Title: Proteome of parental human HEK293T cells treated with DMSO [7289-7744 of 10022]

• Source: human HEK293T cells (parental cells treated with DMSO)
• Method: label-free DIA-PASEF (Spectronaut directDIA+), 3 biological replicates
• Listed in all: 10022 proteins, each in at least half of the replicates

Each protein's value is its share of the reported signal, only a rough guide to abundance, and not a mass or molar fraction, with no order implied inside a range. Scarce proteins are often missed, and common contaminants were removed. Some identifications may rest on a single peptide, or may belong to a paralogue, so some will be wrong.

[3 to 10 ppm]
{"gene": "AADAT", "protein id": "Q8N5Z0"}
{"gene": "ABCB6", "protein id": "Q9NP58"}
{"gene": "ACAD10", "protein id": "Q6JQN1"}
{"gene": "ACVR2A", "protein id": "P27037"}
{"gene": "ACYP2", "protein id": "P14621"}
{"gene": "ADGRE5", "protein id": "P48960"}
{"gene": "ADIPOR2", "protein id": "Q86V24"}
{"gene": "AGAP11", "protein id": "Q8TF27"}
{"gene": "AHR", "protein id": "P35869"}
{"gene": "AKIRIN2", "protein id": "Q53H80"}
{"gene": "ALDH1A1", "protein id": "P00352"}
{"gene": "ALG14", "protein id": "Q96F25"}
{"gene": "ANKH", "protein id": "Q9HCJ1"}
{"gene": "ANKRD13C", "protein id": "Q8N6S4"}
{"gene": "ANKRD63", "protein id": "C9JTQ0"}
{"gene": "ANKS6", "protein id": "Q68DC2"}
{"gene": "APOE", "protein id": "P02649"}
{"gene": "APPBP2", "protein id": "Q92624"}
{"gene": "ARHGAP39", "protein id": "Q9C0H5"}
{"gene": "ARHGEF16", "protein id": "Q5VV41"}
{"gene": "ART5", "protein id": "Q96L15"}
{"gene": "ASXL1", "protein id": "Q8IXJ9"}
{"gene": "ATF6B", "protein id": "Q99941"}
{"gene": "ATN1", "protein id": "P54259"}
{"gene": "ATP8B2", "protein id": "P98198"}
{"gene": "ATP9B", "protein id": "O43861"}
{"gene": "ATXN1L", "protein id": "P0C7T5"}
{"gene": "AUNIP", "protein id": "Q9H7T9"}
{"gene": "AUTS2", "protein id": "Q8WXX7"}
{"gene": "B9D2", "protein id": "Q9BPU9"}
{"gene": "BACH1", "protein id": "O14867"}
{"gene": "BBS4", "protein id": "Q96RK4"}
{"gene": "BBS5", "protein id": "Q8N3I7"}
{"gene": "BCDIN3D", "protein id": "Q7Z5W3"}
{"gene": "BCL2L1", "protein id": "Q07817"}
{"gene": "BCL9L", "protein id": "Q86UU0"}
{"gene": "BLOC1S2", "protein id": "Q6QNY1"}
{"gene": "BNIP3L", "protein id": "O60238"}
{"gene": "BORCS7", "protein id": "Q96B45"}
{"gene": "BTBD8", "protein id": "Q5XKL5"}
{"gene": "C1orf50", "protein id": "Q9BV19"}
{"gene": "CAMK1D", "protein id": "Q8IU85"}
{"gene": "CAMK4", "protein id": "Q16566"}
{"gene": "CAPN15", "protein id": "O75808"}
{"gene": "CARD19", "protein id": "Q96LW7"}
{"gene": "CASP10", "protein id": "Q92851"}
{"gene": "CASP8AP2", "protein id": "Q9UKL3"}
{"gene": "CASZ1", "protein id": "Q86V15"}
{"gene": "CBY1", "protein id": "Q9Y3M2"}
{"gene": "CCDC14", "protein id": "Q49A88"}
{"gene": "CCDC15", "protein id": "Q0P6D6"}
{"gene": "CCND2", "protein id": "P30279"}
{"gene": "CCNL1", "protein id": "Q9UK58"}
{"gene": "CD99", "protein id": "P14209"}
{"gene": "CDC14A", "protein id": "Q9UNH5"}
{"gene": "CDK19", "protein id": "Q9BWU1"}
{"gene": "CDON", "protein id": "Q4KMG0"}
{"gene": "CDR2", "protein id": "Q01850"}
{"gene": "CENPP", "protein id": "Q6IPU0"}
{"gene": "CENPQ", "protein id": "Q7L2Z9"}
{"gene": "CFAP410", "protein id": "O43822"}
{"gene": "CHD9", "protein id": "Q3L8U1"}
{"gene": "CHST12", "protein id": "Q9NRB3"}
{"gene": "CLK1", "protein id": "P49759"}
{"gene": "CLN8", "protein id": "Q9UBY8"}
{"gene": "CLYBL", "protein id": "Q8N0X4"}
{"gene": "CMC4", "protein id": "P56277"}
{"gene": "CNKSR3", "protein id": "Q6P9H4"}
{"gene": "CNRIP1", "protein id": "Q96F85"}
{"gene": "CNST", "protein id": "Q6PJW8"}
{"gene": "COBL", "protein id": "O75128"}
{"gene": "COL4A1", "protein id": "P02462"}
{"gene": "COX17", "protein id": "Q14061"}
{"gene": "CPEB4", "protein id": "Q17RY0"}
{"gene": "CRCP", "protein id": "O75575"}
{"gene": "CRY1", "protein id": "Q16526"}
{"gene": "CTDSP1", "protein id": "Q9GZU7"}
{"gene": "CTSZ", "protein id": "Q9UBR2"}
{"gene": "CYP2J2", "protein id": "P51589"}
{"gene": "DCAF4", "protein id": "Q8WV16"}
{"gene": "DDR2", "protein id": "Q16832"}
{"gene": "DEF6", "protein id": "Q9H4E7"}
{"gene": "DESI2", "protein id": "Q9BSY9"}
{"gene": "DGAT1", "protein id": "O75907"}
{"gene": "DHX32", "protein id": "Q7L7V1"}
{"gene": "DIXDC1", "protein id": "Q155Q3"}
{"gene": "DLX6", "protein id": "P56179"}
{"gene": "DNAJB5", "protein id": "O75953"}
{"gene": "DNAJC24", "protein id": "Q6P3W2"}
{"gene": "DNAL4", "protein id": "O96015"}
{"gene": "DOLK", "protein id": "Q9UPQ8"}
{"gene": "DPF1", "protein id": "Q92782"}
{"gene": "DSE", "protein id": "Q9UL01"}
{"gene": "EIF4E3", "protein id": "Q8N5X7"}
{"gene": "EMP3", "protein id": "P54852"}
{"gene": "ENSEMBL:ENSBTAP00000031900", "protein id": "ENSEMBL:ENSBTAP00000031900"}
{"gene": "EP400P1", "protein id": "Q6ZTU2"}
{"gene": "EPC1", "protein id": "Q9H2F5"}
{"gene": "EPC2", "protein id": "Q52LR7"}
{"gene": "ERCC8", "protein id": "Q13216"}
{"gene": "ERICH5", "protein id": "Q6P6B1"}
{"gene": "ETAA1", "protein id": "Q9NY74"}
{"gene": "ETV3", "protein id": "P41162"}
{"gene": "EURL", "protein id": "Q9NYK6"}
{"gene": "EVI5L", "protein id": "Q96CN4"}
{"gene": "EVL", "protein id": "Q9UI08"}
{"gene": "EXPH5", "protein id": "Q8NEV8"}
{"gene": "EXT1", "protein id": "Q16394"}
{"gene": "FAM118A", "protein id": "Q9NWS6"}
{"gene": "FAM151B", "protein id": "Q6UXP7"}
{"gene": "FAM171A1", "protein id": "Q5VUB5"}
{"gene": "FAM210B", "protein id": "Q96KR6"}
{"gene": "FAM221A", "protein id": "A4D161"}
{"gene": "FAM89A", "protein id": "Q96GI7"}
{"gene": "FANCL", "protein id": "Q9NW38"}
{"gene": "FBLIM1", "protein id": "Q8WUP2"}
{"gene": "FBXL15", "protein id": "Q9H469"}
{"gene": "FBXL8", "protein id": "Q96CD0"}
{"gene": "FCHSD2", "protein id": "O94868"}
{"gene": "FEM1A", "protein id": "Q9BSK4"}
{"gene": "FERMT1", "protein id": "Q9BQL6"}
{"gene": "FIZ1", "protein id": "Q96SL8"}
{"gene": "FKBP1B", "protein id": "P68106"}
{"gene": "FLT4", "protein id": "P35916"}
{"gene": "FMNL3", "protein id": "Q8IVF7"}
{"gene": "FOXN3", "protein id": "O00409"}
{"gene": "FUNDC1", "protein id": "Q8IVP5"}
{"gene": "FZD6", "protein id": "O60353"}
{"gene": "FZD8", "protein id": "Q9H461"}
{"gene": "G2E3", "protein id": "Q7L622"}
{"gene": "GABPB1", "protein id": "Q06547"}
{"gene": "GALNT10", "protein id": "Q86SR1"}
{"gene": "GALNT12", "protein id": "Q8IXK2"}
{"gene": "GALNT14", "protein id": "Q96FL9"}
{"gene": "GALNT16", "protein id": "Q8N428"}
{"gene": "GARRE1", "protein id": "O15063"}
{"gene": "GCHFR", "protein id": "P30047"}
{"gene": "GDF11", "protein id": "O95390"}
{"gene": "GFOD1", "protein id": "Q9NXC2"}
{"gene": "GK5", "protein id": "Q6ZS86"}
{"gene": "GLMP", "protein id": "Q8WWB7"}
{"gene": "GMIP", "protein id": "Q9P107"}
{"gene": "GNPTG", "protein id": "Q9UJJ9"}
{"gene": "GPN2", "protein id": "Q9H9Y4"}
{"gene": "GREB1", "protein id": "Q4ZG55"}
{"gene": "GRIP1", "protein id": "Q9Y3R0"}
{"gene": "GTF3C6", "protein id": "Q969F1"}
{"gene": "GUCY1B1", "protein id": "Q02153"}
{"gene": "GYG2", "protein id": "O15488"}
{"gene": "HACE1", "protein id": "Q8IYU2"}
{"gene": "HAPSTR1", "protein id": "Q14CZ0"}
{"gene": "HDAC5", "protein id": "Q9UQL6"}
{"gene": "HERPUD1", "protein id": "Q15011"}
{"gene": "HES1", "protein id": "Q14469"}
{"gene": "HEY1", "protein id": "Q9Y5J3"}
{"gene": "HIVEP2", "protein id": "P31629"}
{"gene": "HOOK2", "protein id": "Q96ED9"}
{"gene": "HPS4", "protein id": "Q9NQG7"}
{"gene": "HYCC2", "protein id": "Q8IXS8"}
{"gene": "IFI30", "protein id": "P13284"}
{"gene": "INPP1", "protein id": "P49441"}
{"gene": "ITGA4", "protein id": "P13612"}
{"gene": "ITGB1BP1", "protein id": "O14713"}
{"gene": "ITGB5", "protein id": "P18084"}
{"gene": "ITPKB", "protein id": "P27987"}
{"gene": "ITPKC", "protein id": "Q96DU7"}
{"gene": "JMJD1C", "protein id": "Q15652"}
{"gene": "JRK", "protein id": "O75564"}
{"gene": "KAZN", "protein id": "Q674X7"}
{"gene": "KBTBD7", "protein id": "Q8WVZ9"}
{"gene": "KCTD18", "protein id": "Q6PI47"}
{"gene": "KDM4C", "protein id": "Q9H3R0"}
{"gene": "KIF5C", "protein id": "O60282"}
{"gene": "KIZ", "protein id": "Q2M2Z5"}
{"gene": "KLF13", "protein id": "Q9Y2Y9"}
{"gene": "KLHL15", "protein id": "Q96M94"}
{"gene": "KLHL23", "protein id": "Q8NBE8"}
{"gene": "KLHL8", "protein id": "Q9P2G9"}
{"gene": "KLRG2", "protein id": "A4D1S0"}
{"gene": "KMT5A", "protein id": "Q9NQR1"}
{"gene": "LARP6", "protein id": "Q9BRS8"}
{"gene": "LCOR", "protein id": "Q96JN0"}
{"gene": "LGALS3BP", "protein id": "Q08380"}
{"gene": "LIMK2", "protein id": "P53671"}
{"gene": "LLGL2", "protein id": "Q6P1M3"}
{"gene": "LMTK2", "protein id": "Q8IWU2"}
{"gene": "LRIG1", "protein id": "Q96JA1"}
{"gene": "LRIG2", "protein id": "O94898"}
{"gene": "LRIG3", "protein id": "Q6UXM1"}
{"gene": "LRP2", "protein id": "P98164"}
{"gene": "LRRC49", "protein id": "Q8IUZ0"}
{"gene": "LRRC8E", "protein id": "Q6NSJ5"}
{"gene": "LSM10", "protein id": "Q969L4"}
{"gene": "LTO1", "protein id": "Q8WV07"}
{"gene": "MACIR", "protein id": "Q96GV9"}
{"gene": "MAGEA3", "protein id": "P43357"}
{"gene": "MAN2A2", "protein id": "P49641"}
{"gene": "MANEAL", "protein id": "Q5VSG8"}
{"gene": "MAPDA", "protein id": "Q6DHV7"}
{"gene": "MAPK8IP2", "protein id": "Q13387"}
{"gene": "MAPKAPK5", "protein id": "Q8IW41"}
{"gene": "MARF1", "protein id": "Q9Y4F3"}
{"gene": "MARVELD1", "protein id": "Q9BSK0"}
{"gene": "MBD4", "protein id": "O95243"}
{"gene": "MBTPS1", "protein id": "Q14703"}
{"gene": "MCTS2", "protein id": "A0A3B3IRV3"}
{"gene": "MED12L", "protein id": "Q86YW9"}
{"gene": "MFSD12", "protein id": "Q6NUT3"}
{"gene": "MFSD8", "protein id": "Q8NHS3"}
{"gene": "MFSD9", "protein id": "Q8NBP5"}
{"gene": "MIF4GD", "protein id": "A9UHW6"}
{"gene": "MIGA1", "protein id": "Q8NAN2"}
{"gene": "MIGA2", "protein id": "Q7L4E1"}
{"gene": "MKS1", "protein id": "Q9NXB0"}
{"gene": "MLLT10", "protein id": "P55197"}
{"gene": "MPHOSPH9", "protein id": "Q99550"}
{"gene": "MRC2", "protein id": "Q9UBG0"}
{"gene": "MRNIP", "protein id": "Q6NTE8"}
{"gene": "MSL3", "protein id": "Q8N5Y2"}
{"gene": "MT-CO3", "protein id": "P00414"}
{"gene": "MTMR4", "protein id": "Q9NYA4"}
{"gene": "MUL1", "protein id": "Q969V5"}
{"gene": "MUS81", "protein id": "Q96NY9"}
{"gene": "MVB12B", "protein id": "Q9H7P6"}
{"gene": "NAPB", "protein id": "Q9H115"}
{"gene": "NDFIP1", "protein id": "Q9BT67"}
{"gene": "NDUFAF6", "protein id": "Q330K2"}
{"gene": "NEBL", "protein id": "O76041"}
{"gene": "NEIL2", "protein id": "Q969S2"}
{"gene": "NEXN", "protein id": "Q0ZGT2"}
{"gene": "NFIB", "protein id": "O00712"}
{"gene": "NFKBIE", "protein id": "O00221"}
{"gene": "NIBAN1", "protein id": "Q9BZQ8"}
{"gene": "NKIRAS1", "protein id": "Q9NYS0"}
{"gene": "NPHP3", "protein id": "Q7Z494"}
{"gene": "NQO1", "protein id": "P15559"}
{"gene": "NYNRIN", "protein id": "Q9P2P1"}
{"gene": "OGG1", "protein id": "O15527"}
{"gene": "OGN", "protein id": "P20774"}
{"gene": "OPHN1", "protein id": "O60890"}
{"gene": "OPTN", "protein id": "Q96CV9"}
{"gene": "OR14J1", "protein id": "Q9UGF5"}
{"gene": "OSTM1", "protein id": "Q86WC4"}
{"gene": "PABPC4L", "protein id": "P0CB38"}
{"gene": "PACC1", "protein id": "Q9H813"}
{"gene": "PACS2", "protein id": "Q86VP3"}
{"gene": "PANX1", "protein id": "Q96RD7"}
{"gene": "PBX3", "protein id": "P40426"}
{"gene": "PCBD2", "protein id": "Q9H0N5"}
{"gene": "PER1", "protein id": "O15534"}
{"gene": "PGAP2", "protein id": "Q9UHJ9"}
{"gene": "PHC1", "protein id": "P78364"}
{"gene": "PHF21A", "protein id": "Q96BD5"}
{"gene": "PHLPP1", "protein id": "O60346"}
{"gene": "PHYHD1", "protein id": "Q5SRE7"}
{"gene": "PIAS3", "protein id": "Q9Y6X2"}
{"gene": "PIGL", "protein id": "Q9Y2B2"}
{"gene": "PIK3CA", "protein id": "P42336"}
{"gene": "PITX2", "protein id": "Q99697"}
{"gene": "PLA2G7", "protein id": "Q13093"}
{"gene": "PLD6", "protein id": "Q8N2A8"}
{"gene": "PLEKHB2", "protein id": "Q96CS7"}
{"gene": "PLXNA3", "protein id": "P51805"}
{"gene": "PMS2", "protein id": "P54278"}
{"gene": "PNMA2", "protein id": "Q9UL42"}
{"gene": "POLL", "protein id": "Q9UGP5"}
{"gene": "POMGNT1", "protein id": "Q8WZA1"}
{"gene": "PPP1R18", "protein id": "Q6NYC8"}
{"gene": "PPP2R3A", "protein id": "Q06190"}
{"gene": "PPTC7", "protein id": "Q8NI37"}
{"gene": "PRADC1", "protein id": "Q9BSG0"}
{"gene": "PRDM2", "protein id": "Q13029"}
{"gene": "PRELID3B", "protein id": "Q9Y3B1"}
{"gene": "PRKCE", "protein id": "Q02156"}
{"gene": "PRKCH", "protein id": "P24723"}
{"gene": "PROSER3", "protein id": "Q2NL68"}
{"gene": "PRR5", "protein id": "P85299"}
{"gene": "PRRX1", "protein id": "P54821"}
{"gene": "PRXL2C", "protein id": "Q7RTV5"}
{"gene": "PSD3", "protein id": "Q9NYI0"}
{"gene": "PSENEN", "protein id": "Q9NZ42"}
{"gene": "PTPN21", "protein id": "Q16825"}
{"gene": "PTTG1IP", "protein id": "P53801"}
{"gene": "PWWP3A", "protein id": "Q2TAK8"}
{"gene": "PXMP4", "protein id": "Q9Y6I8"}
{"gene": "QPCT", "protein id": "Q16769"}
{"gene": "R3HCC1L", "protein id": "Q7Z5L2"}
{"gene": "R3HDM2", "protein id": "Q9Y2K5"}
{"gene": "R3HDM4", "protein id": "Q96D70"}
{"gene": "RAB3IP", "protein id": "Q96QF0"}
{"gene": "RANGRF", "protein id": "Q9HD47"}
{"gene": "RAP1GAP", "protein id": "P47736"}
{"gene": "RAPGEF2", "protein id": "Q9Y4G8"}
{"gene": "RASA2", "protein id": "Q15283"}
{"gene": "RBM20", "protein id": "Q5T481"}
{"gene": "RBP7", "protein id": "Q96R05"}
{"gene": "RC3H2", "protein id": "Q9HBD1"}
{"gene": "REX1BD", "protein id": "Q96EN9"}
{"gene": "RFLNB", "protein id": "Q8N5W9"}
{"gene": "RFTN1", "protein id": "Q14699"}
{"gene": "RIPK4", "protein id": "P57078"}
{"gene": "RND3", "protein id": "P61587"}
{"gene": "RNF166", "protein id": "Q96A37"}
{"gene": "RNF185", "protein id": "Q96GF1"}
{"gene": "ROR2", "protein id": "Q01974"}
{"gene": "RPS6KC1", "protein id": "Q96S38"}
{"gene": "RTEL1", "protein id": "Q9NZ71"}
{"gene": "RTN4RL2", "protein id": "Q86UN3"}
{"gene": "S100A8", "protein id": "P05109"}
{"gene": "S100A9", "protein id": "P06702"}
{"gene": "SARAF", "protein id": "Q96BY9"}
{"gene": "SCLT1", "protein id": "Q96NL6"}
{"gene": "SDK1", "protein id": "Q7Z5N4"}
{"gene": "SECISBP2L", "protein id": "Q93073"}
{"gene": "SENP8", "protein id": "Q96LD8"}
{"gene": "SETD1B", "protein id": "Q9UPS6"}
{"gene": "SEZ6L2", "protein id": "Q6UXD5"}
{"gene": "SFMBT1", "protein id": "Q9UHJ3"}
{"gene": "SFXN5", "protein id": "Q8TD22"}
{"gene": "SGMS1", "protein id": "Q86VZ5"}
{"gene": "SGO1", "protein id": "Q5FBB7"}
{"gene": "SGO2", "protein id": "Q562F6"}
{"gene": "SHARPIN", "protein id": "Q9H0F6"}
{"gene": "SHISA2", "protein id": "Q6UWI4"}
{"gene": "SHROOM1", "protein id": "Q2M3G4"}
{"gene": "SIDT2", "protein id": "Q8NBJ9"}
{"gene": "SIPA1L1", "protein id": "O43166"}
{"gene": "SLC12A6", "protein id": "Q9UHW9"}
{"gene": "SLC15A4", "protein id": "Q8N697"}
{"gene": "SLC16A2", "protein id": "P36021"}
{"gene": "SLC17A5", "protein id": "Q9NRA2"}
{"gene": "SLC1A4", "protein id": "P43007"}
{"gene": "SLC27A3", "protein id": "Q5K4L6"}
{"gene": "SLC29A2", "protein id": "Q14542"}
{"gene": "SLC35B1", "protein id": "P78383"}
{"gene": "SLC38A9", "protein id": "Q8NBW4"}
{"gene": "SLC52A2", "protein id": "Q9HAB3"}
{"gene": "SLC66A3", "protein id": "Q8N755"}
{"gene": "SLC6A11", "protein id": "P48066"}
{"gene": "SLC7A6", "protein id": "Q92536"}
{"gene": "SMIM10L1", "protein id": "P0DMW3"}
{"gene": "SMIM8", "protein id": "Q96KF7"}
{"gene": "SMPD1", "protein id": "P17405"}
{"gene": "SMURF2", "protein id": "Q9HAU4"}
{"gene": "SNRK", "protein id": "Q9NRH2"}
{"gene": "SNRNP48", "protein id": "Q6IEG0"}
{"gene": "SNX14", "protein id": "Q9Y5W7"}
{"gene": "SNX19", "protein id": "Q92543"}
{"gene": "SNX29", "protein id": "Q8TEQ0"}
{"gene": "SOX5", "protein id": "P35711"}
{"gene": "SP9", "protein id": "P0CG40"}
{"gene": "SPA17", "protein id": "Q15506"}
{"gene": "SPICE1", "protein id": "Q8N0Z3"}
{"gene": "SPMIP4", "protein id": "Q8N865"}
{"gene": "SSBP4", "protein id": "Q9BWG4"}
{"gene": "SSH1", "protein id": "Q8WYL5"}
{"gene": "ST7", "protein id": "Q9NRC1"}
{"gene": "STARD10", "protein id": "Q9Y365"}
{"gene": "STARD3", "protein id": "Q14849"}
{"gene": "STK17A", "protein id": "Q9UEE5"}
{"gene": "STRIP2", "protein id": "Q9ULQ0"}
{"gene": "STYX", "protein id": "Q8WUJ0"}
{"gene": "SULF2", "protein id": "Q8IWU5"}
{"gene": "SVBP", "protein id": "Q8N300"}
{"gene": "SWSAP1", "protein id": "Q6NVH7"}
{"gene": "SYDE1", "protein id": "Q6ZW31"}
{"gene": "SYK", "protein id": "P43405"}
{"gene": "SYT1", "protein id": "P21579"}
{"gene": "SYT2", "protein id": "Q8N9I0"}
{"gene": "TAB3", "protein id": "Q8N5C8"}
{"gene": "TAF10", "protein id": "Q12962"}
{"gene": "TANGO2", "protein id": "Q6ICL3"}
{"gene": "TBC1D31", "protein id": "Q96DN5"}
{"gene": "TBC1D32", "protein id": "Q96NH3"}
{"gene": "TBX20", "protein id": "Q9UMR3"}
{"gene": "TCEANC2", "protein id": "Q96MN5"}
{"gene": "TCF4", "protein id": "P15884"}
{"gene": "TEAD3", "protein id": "Q99594"}
{"gene": "TEPSIN", "protein id": "Q96N21"}
{"gene": "TEX261", "protein id": "Q6UWH6"}
{"gene": "TGM2", "protein id": "P21980"}
{"gene": "THAP7", "protein id": "Q9BT49"}
{"gene": "TIAM1", "protein id": "Q13009"}
{"gene": "TIMP1", "protein id": "P01033"}
{"gene": "TK2", "protein id": "O00142"}
{"gene": "TMEM120B", "protein id": "A0PK00"}
{"gene": "TMEM132A", "protein id": "Q24JP5"}
{"gene": "TMEM138", "protein id": "Q9NPI0"}
{"gene": "TMEM17", "protein id": "Q86X19"}
{"gene": "TMEM185B", "protein id": "Q9H7F4"}
{"gene": "TMEM19", "protein id": "Q96HH6"}
{"gene": "TMEM222", "protein id": "Q9H0R3"}
{"gene": "TMEM35B", "protein id": "Q8NCS4"}
{"gene": "TMEM59", "protein id": "Q9BXS4"}
{"gene": "TMEM74", "protein id": "Q96NL1"}
{"gene": "TNK2", "protein id": "Q07912"}
{"gene": "TPGS2", "protein id": "Q68CL5"}
{"gene": "TPPP", "protein id": "O94811"}
{"gene": "TPST1", "protein id": "O60507"}
{"gene": "TPST2", "protein id": "O60704"}
{"gene": "TRADD", "protein id": "Q15628"}
{"gene": "TRIM44", "protein id": "Q96DX7"}
{"gene": "TRIM5", "protein id": "Q9C035"}
{"gene": "TRIM71", "protein id": "Q2Q1W2"}
{"gene": "TRMT2B", "protein id": "Q96GJ1"}
{"gene": "TROAP", "protein id": "Q12815"}
{"gene": "TSPAN13", "protein id": "O95857"}
{"gene": "TSPAN9", "protein id": "O75954"}
{"gene": "TTC17", "protein id": "Q96AE7"}
{"gene": "TUB", "protein id": "P50607"}
{"gene": "TXNL4B", "protein id": "Q9NX01"}
{"gene": "TXNRD3", "protein id": "Q86VQ6"}
{"gene": "ULBP2", "protein id": "Q9BZM5"}
{"gene": "VAMP4", "protein id": "O75379"}
{"gene": "VEZF1", "protein id": "Q14119"}
{"gene": "VGLL4", "protein id": "Q14135"}
{"gene": "VWF", "protein id": "P04275"}
{"gene": "WDR25", "protein id": "Q64LD2"}
{"gene": "WDR53", "protein id": "Q7Z5U6"}
{"gene": "WEE1", "protein id": "P30291"}
{"gene": "WNT5A", "protein id": "P41221"}
{"gene": "YAF2", "protein id": "Q8IY57"}
{"gene": "YDJC", "protein id": "A8MPS7"}
{"gene": "YY1AP1", "protein id": "Q9H869"}
{"gene": "ZBTB48", "protein id": "P10074"}
{"gene": "ZBTB9", "protein id": "Q96C00"}
{"gene": "ZC3H10", "protein id": "Q96K80"}
{"gene": "ZC3H3", "protein id": "Q8IXZ2"}
{"gene": "ZC4H2", "protein id": "Q9NQZ6"}
{"gene": "ZCCHC2", "protein id": "Q9C0B9"}
{"gene": "ZDHHC24", "protein id": "Q6UX98"}
{"gene": "ZDHHC3", "protein id": "Q9NYG2"}
{"gene": "ZHX3", "protein id": "Q9H4I2"}
{"gene": "ZNF205", "protein id": "O95201"}
{"gene": "ZNF217", "protein id": "O75362"}
{"gene": "ZNF22", "protein id": "P17026"}
{"gene": "ZNF224", "protein id": "Q9NZL3"}
{"gene": "ZNF358", "protein id": "Q9NW07"}
{"gene": "ZNF398", "protein id": "Q8TD17"}
{"gene": "ZNF460", "protein id": "Q14592"}
{"gene": "ZNF462", "protein id": "Q96JM2"}
{"gene": "ZNF516", "protein id": "Q92618"}
{"gene": "ZNF576", "protein id": "Q9H609"}
{"gene": "ZNF587", "protein id": "Q96SQ5"}
{"gene": "ZNF589", "protein id": "Q86UQ0"}
{"gene": "ZNF618", "protein id": "Q5T7W0"}
{"gene": "ZNF646", "protein id": "O15015"}
{"gene": "ZNF691", "protein id": "Q5VV52"}
{"gene": "ZNF777", "protein id": "Q9ULD5"}
{"gene": "ZNF800", "protein id": "Q2TB10"}
{"gene": "ZNF845", "protein id": "Q96IR2"}
{"gene": "ZNF92", "protein id": "Q03936"}
{"gene": "ZRANB3", "protein id": "Q5FWF4"}
{"gene": "ZRSR2", "protein id": "Q15696"}
{"gene": "ZSCAN26", "protein id": "Q16670"}
{"gene": "ZSWIM6", "protein id": "Q9HCJ5"}